C19orf53 (Leydig cell tumor 10 kDa protein homolog), Homo sapiens (entries 1 to 197 of 394)

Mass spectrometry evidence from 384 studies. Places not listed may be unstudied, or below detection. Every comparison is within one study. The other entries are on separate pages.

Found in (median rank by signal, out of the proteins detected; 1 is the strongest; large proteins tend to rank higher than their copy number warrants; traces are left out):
SK-MEL-147 cells [no. 680 of 8000 (1 study)]
B cells [no. 570 of 4400 (2 studies, 180 to 970)]
1BR3-hTERT cells [no. 860 of 7400 (1 study)]
T-ALL cells [no. 860 of 7500 (1 study)]
GSC456 glioblastoma stem cells [no. 860 of 7000 (1 study)]
telencephalic organoids [no. 820 of 5900 (1 study)]
AMO-1 cells [no. 560 of 2600 (1 study)]
tumor [no. 920 of 6200 (1 study)]
CD8+ CAR-T cells [no. 1000 of 6400 (1 study)]
RKO cells [no. 1100 of 7300 (3 studies, 820 to 3900)]
NCI-H1975 cells [no. 1200 of 7900 (1 study)]
BLM cells [no. 1200 of 7700 (1 study)]
HaCaT cells (Homo sapiens with Human alphaherpesvirus 1) [no. 1000 of 5800 (1 study)]
embryoid bodies [no. 1200 of 7200 (1 study)]
neural progenitor cells [no. 1200 of 7300 (3 studies, 620 to 2000)]
KM12 cells [no. 930 of 4300 (1 study)]
T cells [no. 920 of 4000 (3 studies, 910 to 1500)]
CHME3 cells [no. 930 of 3800 (1 study)]
neurons [no. 1200 of 5800 (1 study)]
SEM cells [no. 1400 of 8100 (1 study)]
luminal progenitor cells [no. 1200 of 5800 (1 study)]
double-positive cells [no. 1200 of 5800 (1 study)]
fibroblasts (Homo sapiens with Human betaherpesvirus 5) [no. 1400 of 6900 (1 study)]
pancreatic neuroendocrine neoplasm [no. 1400 of 7000 (1 study)]
SiHa cells (Homo sapiens with Human papillomavirus type 16) [no. 1100 of 3900 (1 study)]
QBI-293 cells [no. 1500 of 7000 (1 study)]
CD3+ T cells [no. 1000 of 3100 (1 study)]
intermediate monocytes [no. 1200 of 4100 (1 study)]
MCF7 and T47D cells [no. 1600 of 7400 (1 study)]
Ishikawa cells [no. 1600 of 6800 (1 study)]
prostate cancer cells [no. 1900 of 9600 (1 study)]
conventional CD4+ T cells [no. 1100 of 3000 (1 study)]
AC16 cells (Homo sapiens with Severe acute respiratory syndrome coronavirus 2) [no. 1300 of 4400 (1 study)]
ovarian clear cell carcinoma cells [no. 1500 of 6100 (1 study)]
A431 cells [no. 1800 of 7900 (1 study)]
SNU-C5 cells (Homo sapiens with Escherichia coli) [no. 1900 of 9100 (1 study)]
HLE-B3 cells [no. 1400 of 4600 (1 study)]
CD4+CCR6+ T cells [no. 1400 of 5000 (1 study)]
foreskin fibroblasts [no. 1700 of 7200 (1 study)]
LNCaP AI cells [no. 1700 of 6700 (1 study)]
OCI-AML5 cells [no. 1600 of 5900 (1 study)]
naive T cells [no. 1500 of 5400 (1 study)]
SNU-C5 cells [no. 1900 of 8000 (1 study)]
regulatory T cells [no. 1200 of 3100 (1 study)]
breast [no. 1600 of 5900 (1 study)]
CD8+ T cells [no. 960 of 2100 (1 study)]
nasal epithelium ALI culture [no. 1400 of 4300 (1 study)]
nasal epithelium ALI culture (Homo sapiens with Severe acute respiratory syndrome coronavirus 2) [no. 1400 of 4300 (1 study)]
cancer cell lines [no. 1800 of 6900 (2 studies, 600 to 3000)]
peripheral blood mononuclear cells [no. 1700 of 6300 (3 studies, 1400 to 2600)]
OKF6/TERT1 cells [no. 1400 of 4100 (1 study)]
KM12L4a cells [no. 1700 of 5600 (1 study)]
iPSC-derived astrocytes (Homo sapiens with JC polyomavirus) [no. 2000 of 7600 (1 study)]
KG-1a cells [no. 1800 of 6000 (1 study)]
AGS cells [no. 1600 of 5200 (2 studies, 1600 to 1700)]
KMS-34 cells [no. 1600 of 4700 (1 study)]
MOLT-4 cells [no. 1800 of 6100 (1 study)]
midbrain organoids [no. 1800 of 6300 (1 study)]
K029A cells [no. 1900 of 6600 (1 study)]
iPSC-derived neuronal cells [no. 2100 of 7600 (1 study)]
Panc 10.05 cells [no. 1800 of 5500 (1 study)]
SW480 cells [no. 2200 of 8200 (4 studies, 1100 to 3700)]
BT-549 cells [no. 2000 of 7000 (3 studies, 1800 to 3200)]
SK-N-SH cells (Homo sapiens with Severe acute respiratory syndrome coronavirus 2) [no. 1700 of 4600 (1 study)]
22Rv1 cells [no. 2000 of 7000 (2 studies, 970 to 3100)]
EOL-1 cells [no. 1900 of 5900 (1 study)]
HEK293 cells [no. 2100 of 7100 (22 studies, middle half 1400 to 2600)]
KCNR cells [no. 2300 of 8700 (1 study)]
HAP1 cells [no. 2100 of 7100 (7 studies, 1600 to 2600)]
NCI-H2030 cells [no. 1900 of 5600 (2 studies, 1300 to 2500)]
TIG-3 cells [no. 2100 of 6700 (1 study)]
T2 cells [no. 1800 of 4700 (1 study)]
cerebral organoids [no. 2200 of 7500 (3 studies, 2200 to 4800)]
CD34+ hematopoietic stem/progenitor cells [no. 2200 of 7000 (1 study)]
EBC-1 cells [no. 2200 of 7100 (1 study)]
DAOY cells [no. 2200 of 7000 (1 study)]
HK-2 cells (Homo sapiens with Severe acute respiratory syndrome coronavirus 2) [no. 1700 of 4300 (1 study)]
naive B cells [no. 1500 of 3300 (2 studies, 1100 to 2000)]
LPS141 cells [no. 2200 of 6600 (1 study)]
HCT116 cells [no. 2200 of 6700 (11 studies, middle half 1700 to 3000)]
mobilized peripheral blood CD34+ cells [no. 2500 of 8300 (1 study)]
memory T cells [no. 2000 of 5500 (1 study)]
1321N1 cells [no. 2900 of 11000 (1 study)]
leukemic stem/progenitor cells [no. 2500 of 7800 (1 study)]
lung [no. 2700 of 9800 (2 studies, 1800 to 3700)]
HEK293T cells [no. 2100 of 5600 (15 studies, middle half 1300 to 3500)]
NB4 cells [no. 2200 of 6000 (1 study)]
OCI-AML2 cells [no. 2200 of 6100 (1 study)]
Jurkat cells [no. 2300 of 6500 (7 studies, 1200 to 3500)]
mammary xenograft tumor (Homo sapiens with Mus musculus) [no. 2500 of 8100 (1 study)]
LGG275 astrocytoma cells [no. 2100 of 5300 (1 study)]
MM6 cells [no. 2200 of 5900 (1 study)]
NALM-6 cells [no. 2600 of 8100 (1 study)]
SKOV3-IP1 cells [no. 2300 of 6300 (1 study)]
glioblastoma cells [no. 2400 of 6800 (2 studies, 1400 to 3300)]
UT-7 cells [no. 2200 of 5900 (1 study)]
iPSC-derived neural cells [no. 2600 of 8300 (1 study)]
Merkel cell carcinoma xenograft tumor (Homo sapiens with Mus musculus) [no. 3000 of 11000 (1 study)]
HaCaT cells [no. 2600 of 7700 (2 studies, 890 to 4200)]
embryonic stem cells [no. 2800 of 9000 (3 studies, 1100 to 3500)]
bone marrow plasma cells [no. 1600 of 2800 (1 study)]
WM239A cells [no. 2500 of 7200 (1 study)]
T47D cells [no. 2300 of 5900 (3 studies, 2000 to 3300)]
PLB-985 cells [no. 2300 of 5900 (1 study)]
osteosarcoma cells [no. 2500 of 7100 (1 study)]
HUVEC [no. 2800 of 8500 (3 studies, 2700 to 5000)]
DLD-1 cells [no. 2700 of 7800 (4 studies, 2200 to 5300)]
gastric cancer cell lines [no. 2600 of 7500 (1 study)]
A549-ACE2 cells [no. 2300 of 5700 (2 studies, 1900 to 2700)]
brain endothelial cells [no. 2800 of 8500 (1 study)]
A549-ACE2 cells (Homo sapiens with Severe acute respiratory syndrome coronavirus 2) [no. 2300 of 5700 (2 studies, 2000 to 2700)]
A549 cells (Homo sapiens with Influenza A virus) [no. 2900 of 8600 (3 studies, 2700 to 4000)]
U937 cells [no. 2400 of 6100 (4 studies, 1800 to 3300)]
NCI-H1568 cells [no. 2600 of 7200 (1 study)]
colon [no. 2300 of 5600 (2 studies, 2100 to 2600)]
A549 cells [no. 2700 of 7300 (15 studies, middle half 2200 to 3700)]
trophectoderm-like cells [no. 2900 of 8600 (1 study)]
SD-1 cells [no. 2400 of 5700 (1 study)]
Mono-Mac-6 cells [no. 2400 of 6000 (1 study)]
JeKo-1 cells [no. 2400 of 5500 (1 study)]
Panc-1 cells [no. 2600 of 6600 (5 studies, 1500 to 4000)]
MDA-MB-231 cells [no. 2500 of 6000 (12 studies, middle half 2100 to 3500)]
SK-MEL-28 cells [no. 2700 of 7000 (2 studies, 1100 to 4300)]
mammary epithelial and breast cancer cell lines [no. 2100 of 4300 (1 study)]
A673 cells [no. 2600 of 6300 (1 study)]
SupT1 cells [no. 1500 of 2300 (1 study)]
aortic endothelial cells [no. 3000 of 8600 (1 study)]
HFFF-TERT fibroblasts [no. 2700 of 6900 (2 studies, 2000 to 3400)]
SIG-M5 cells [no. 2500 of 5800 (1 study)]
A375 cells [no. 2700 of 6800 (5 studies, 500 to 4100)]
induced regulatory T cells [no. 1900 of 3500 (1 study)]
induced pluripotent stem cells [no. 2900 of 7900 (6 studies, 1100 to 5100)]
PL-21 cells [no. 2500 of 5700 (1 study)]
iPSC-derived cardioids [no. 2200 of 4600 (1 study)]
ovarian carcinoma [no. 2200 of 4400 (1 study)]
SK-MEL-2 cells [no. 2700 of 6600 (1 study)]
MM.1S cells [no. 2500 of 5900 (5 studies, 1400 to 5500)]
skin fibroblasts [no. 2800 of 7300 (2 studies, 2500 to 3200)]
ML-2 cells [no. 2500 of 5800 (1 study)]
giant cell tumor of bone cells [no. 2800 of 7000 (1 study)]
HT-29 cells [no. 3000 of 8300 (4 studies, 750 to 3800)]
Huh7 cells (Homo sapiens with MERS coronavirus) [no. 2800 of 6900 (1 study)]
microglia [no. 2800 of 7200 (1 study)]
SW620 cells [no. 2900 of 7200 (2 studies, 2600 to 3100)]
U1 cells (Homo sapiens with Human immunodeficiency virus 1) [no. 2700 of 6400 (1 study)]
HFFF-TERT fibroblasts (Homo sapiens with Vaccinia virus) [no. 2800 of 6900 (2 studies, 2000 to 3700)]
C3A cells [no. 2000 of 3400 (1 study)]
Kasumi-1 cells [no. 2600 of 5900 (1 study)]
HepG2 cells [no. 3000 of 7800 (8 studies, middle half 2800 to 3500)]
umbilical vein endothelial cells [no. 2600 of 5900 (3 studies, 2000 to 4500)]
thymus [no. 1900 of 3100 (1 study)]
patient-derived glioblastoma cells [no. 2200 of 4100 (1 study)]
SUM159PT cells [no. 2600 of 5600 (3 studies, 1800 to 3500)]
stem cell-derived cerebral organoids [no. 2600 of 5600 (1 study)]
lung endothelial cells [no. 3300 of 8500 (1 study)]
MAST109 cells [no. 3300 of 8700 (1 study)]
exocrine pancreas [no. 2900 of 6700 (1 study)]
SK-N-BE(2)-C cells [no. 2400 of 4700 (1 study)]
melanoma [no. 3100 of 7300 (3 studies, 2600 to 3800)]
SKM-1 cells [no. 2800 of 6000 (1 study)]
pancreas [no. 2800 of 6200 (1 study)]
pancreatic islets [no. 3000 of 6900 (1 study)]
MRC-5 cells [no. 2500 of 4700 (2 studies, 1500 to 3500)]
choroid plexus organoids [no. 2900 of 6300 (1 study)]
KG-1 cells [no. 2800 of 6000 (1 study)]
Hs 578T cells [no. 2800 of 5800 (1 study)]
HT-1080 cells [no. 2600 of 5000 (3 studies, 1400 to 3600)]
bone marrow mesenchymal stem cells [no. 3100 of 7100 (1 study)]
CD4+ T cells [no. 2600 of 4900 (2 studies, 1000 to 4200)]
MDA-MB-231-LM2 cells [no. 2800 of 5600 (1 study)]
testis [no. 2800 of 5700 (1 study)]
mesenchymal stem cells [no. 3200 of 7200 (2 studies, 3000 to 3400)]
kidney endothelial cells [no. 3400 of 8500 (1 study)]
induced hepatocytes [no. 2900 of 5900 (1 study)]
HEL92.1.7 cells [no. 2900 of 5800 (1 study)]
hepatocytes [no. 2500 of 4500 (1 study)]
SET-2 cells [no. 2900 of 5900 (1 study)]
lung adenocarcinoma cells [no. 3200 of 7100 (2 studies, 2600 to 3700)]
SH-SY5Y cells [no. 3400 of 8100 (8 studies, middle half 2600 to 4200)]
PEO1 cells [no. 3000 of 6300 (1 study)]
OCI-AML3 cells [no. 2900 of 6000 (1 study)]
hTERT RPE-1 cells [no. 3200 of 7100 (1 study)]
MD55A3 cells [no. 3300 of 7700 (1 study)]
Expi293F cells [no. 2200 of 3400 (1 study)]
HFFF2 cells [no. 3100 of 6700 (1 study)]
HFFF-TERT fibroblasts (Homo sapiens with human cytomegalovirus) [no. 3300 of 7300 (1 study)]
VL-17A cells [no. 3000 of 6100 (1 study)]
PC-3 cells [no. 3400 of 7500 (3 studies, 1800 to 4300)]
BE(2)-C cells [no. 3400 of 7400 (1 study)]
MEL202 R625G-DEG cells [no. 3500 of 7900 (1 study)]
MCF10A cells [no. 3100 of 6300 (3 studies, 1800 to 4300)]
colon organoids [no. 3400 of 7500 (1 study)]
SW480 and SW620 cells [no. 2400 of 3700 (1 study)]
Ramos cells [no. 3300 of 6800 (1 study)]
MIA PaCa-2 cells [no. 3300 of 6800 (3 studies, 3000 to 3900)]
cardiac endothelial cells [no. 3600 of 8400 (1 study)]
A549 cells (Homo sapiens with Simian adenovirus Y25 with Severe acute respiratory syndrome coronavirus 2) [no. 3200 of 6400 (1 study)]